**Pals1-APEX2 proximity proteome 4 h after calcium restoration versus low calcium in dog MDCK-II cells**

In the calcium switch assay, MDCK-II dog kidney epithelial cells are held in low calcium to take apart their junctions, and calcium is then restored so that junctions and apicobasal polarity reassemble. Cells expressing Pals1-APEX2-EGFP were proximity-labelled with biotin-phenol and hydrogen peroxide either before calcium was added or 4 h afterwards. Biotinylated neighbours of the Crumbs-complex scaffold Pals1 were captured with streptavidin.

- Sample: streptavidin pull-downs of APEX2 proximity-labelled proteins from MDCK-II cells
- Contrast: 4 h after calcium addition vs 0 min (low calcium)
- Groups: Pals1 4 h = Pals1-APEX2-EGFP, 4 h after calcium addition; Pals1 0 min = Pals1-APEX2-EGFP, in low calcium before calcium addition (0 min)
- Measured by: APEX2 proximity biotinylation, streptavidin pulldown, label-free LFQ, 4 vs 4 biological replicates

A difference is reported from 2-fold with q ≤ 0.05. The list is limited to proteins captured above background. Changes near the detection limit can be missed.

Of 2110 proteins tested, 6 were higher and 20 lower in “Pals1 4 h” than in “Pals1 0 min”.

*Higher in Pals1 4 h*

| symbol | accession | description | fold change |
| --- | --- | --- | --- |
| PTGS2 | Q8SPQ9 | Cyclooxygenase-2 | 3.7-fold |
| F11R | F1PP71 | Junctional adhesion molecule 1 | 2.9-fold |
| NRAS | F1PHV7 | Uncharacterized protein | 2.3-fold |
| RRAS2 | F1P9Z4 | RAS related 2 | 2.2-fold |
| C12H6orf132 | J9PBJ6 | Chromosome 12 C6orf132 homolog | 2.1-fold |
| LOC609365 | A0A5F4CZ17 | Uncharacterized protein | 2-fold |

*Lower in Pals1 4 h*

| gene | accession | protein | fold change |
| --- | --- | --- | --- |
| PRPF4B | A0A5F4CCY3 | PRP4 pre-mRNA-processing factor 4 homolog | 11-fold |
| SCAF1 | J9NXB8 | SR-related CTD associated factor 1 | 8.8-fold |
| ANXA11 | A0A5F4DHG6 | Annexin | 7.2-fold |
| RPL5 | A0A5F4C1P4 | Ribosomal protein L5 | 4-fold |
| PDCD6 | F1Q1H3 | Programmed cell death 6 | 3.8-fold |
| CLTB | A0A5F4D2Q2 | Clathrin light chain | 3.7-fold |
| ANXA7 | E2QXD1 | Annexin | 3.4-fold |
| MED22 | A0A5F4DGH7 | SURF6 domain-containing protein | 3.2-fold |
| RPS5 | E2RIQ8 | Ribosomal protein S5 | 3.1-fold |
| RPS18 | Q5TJE9 | Small ribosomal subunit protein uS13 | 2.9-fold |
| S100A8 | E2R5P5 | Calcyclin | 2.5-fold |
| RPS10 | E2RGQ5 | S10_plectin domain-containing protein | 2.5-fold |
| DYRK1B | F1PKR6 | Dual specificity tyrosine phosphorylation regulated kinase 1B | 2.4-fold |
| RPS20 | J9P9Z7 | 40S ribosomal protein S20 | 2.2-fold |
| PEF1 | J9P0W4 | Penta-EF-hand domain containing 1 | 2.2-fold |
| RPL11 | A0A5F4BW72 | 60S ribosomal protein L11 | 2.1-fold |
| CAMK2D | A0A5F4CXE1 | Calcium/calmodulin-dependent protein kinase | 2-fold |

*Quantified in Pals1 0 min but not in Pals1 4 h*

| gene | protein id | description | replicates detected |
| --- | --- | --- | --- |
| SRSF11 | A0A5F4BSR4 | Serine and arginine rich splicing factor 11 | 4/4 |
| SON | E2RRP5 | Uncharacterized protein | 4/4 |
| GET3 | E2RSX0 |  | 4/4 |

Several calcium-binding proteins lose proximity to Pals1 after calcium is restored, including annexins A7 and A11, PDCD6 (ALG-2), PEF1 and S100A8, as do the nuclear-speckle proteins SRRM2, SCAF1 and PRPF4B. The tight-junction adhesion receptor JAM-A (F11R) gains proximity, together with small Ras-family GTPases. These values reflect changes in Pals1's neighbourhood rather than in total cellular protein levels.